# Replication factor C subunit 4, putative (PF3D7_1241700) in Plasmodium falciparum

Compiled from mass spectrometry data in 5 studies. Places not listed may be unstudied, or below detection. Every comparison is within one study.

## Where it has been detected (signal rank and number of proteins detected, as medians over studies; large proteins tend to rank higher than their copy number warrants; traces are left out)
* stage V gametocytes — #150 of 2300 (1 study)
* cultured cells — #690 of 3800 (2 studies, 480 to 900)
* gametocytes — #900 of 4300 (1 study)
* asexual blood stage (Plasmodium falciparum with Homo sapiens) — #1200 of 5900 (1 study)
* cultured cells (Plasmodium falciparum with Homo sapiens) — #850 of 2500 (1 study)

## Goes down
* Plasmodium falciparum parasites in cultured human red blood cells, whole cell lysate; GID2 knockout vs wild type: 2.1× (n=5)
* Plasmodium falciparum IGP2 gametocytes in cultured human red blood cells; DPL deletion vs wild type, day 6: 2.2× (n=4)
* Plasmodium falciparum IGP2 gametocytes in cultured human red blood cells; DPL deletion vs wild type, day 9: 3.2× (n=4)
* Plasmodium falciparum IGP2 gametocytes in cultured human red blood cells; DPL deletion vs wild type, day 12: 4.4× (n=4)